== Cavia porcellus Ribosomal protein L18 (RPL18) ==

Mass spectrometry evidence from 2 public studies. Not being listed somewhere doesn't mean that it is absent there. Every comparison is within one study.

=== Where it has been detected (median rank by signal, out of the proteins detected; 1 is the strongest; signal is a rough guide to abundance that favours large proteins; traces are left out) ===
* cochlea — #500 of 1300 (1 study)
* retina — #2100 of 6600 (1 study)
* sclera — #2600 of 6100 (1 study)